**Ras-specific guanine nucleotide-releasing factor 1 (Rasgrf1) in Rattus norvegicus**

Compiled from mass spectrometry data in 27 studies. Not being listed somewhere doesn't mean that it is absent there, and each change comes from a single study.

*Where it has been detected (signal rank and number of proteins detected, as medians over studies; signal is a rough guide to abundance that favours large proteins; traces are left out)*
- lateral septum	rank 720 of 3800 (1 study)
- medial amygdala	rank 1200 of 4500 (1 study)
- frontal cortex	rank 1400 of 5800 (2 studies, 890 to 1800)
- medial prefrontal cortex	rank 1400 of 4500 (1 study)
- hippocampus	rank 1500 of 4600 (8 studies, middle half 1200 to 1900)
- cerebellum molecular layer	rank 1600 of 5100 (1 study)
- spinal cord	rank 1800 of 6200 (3 studies, 700 to 2700)
- nucleus accumbens	rank 1800 of 5900 (2 studies, 1000 to 2500)
- neocortex	rank 1400 of 3300 (1 study)
- cerebellar white matter	rank 2000 of 4900 (1 study)
- brain	rank 2100 of 3300 (7 studies, 1400 to 2300)
- cerebral cortex	rank 2700 of 3900 (1 study)
- neurointermediate lobe of pituitary	rank 3700 of 7400 (2 studies, 3500 to 3900)

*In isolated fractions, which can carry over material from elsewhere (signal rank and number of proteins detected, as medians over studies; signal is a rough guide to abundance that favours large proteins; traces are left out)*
- frontal cortex, synaptosomes	rank 870 of 6700 (1 study)

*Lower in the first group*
- spinal cord of adult Sprague-Dawley rats | cryoapplication spinal cord injury site vs intact (15 h) | 1.9-fold (n=2)

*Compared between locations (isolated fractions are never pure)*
- Rattus norvegicus | liver vs brain | quantified only in brain (n=8, technical repeats)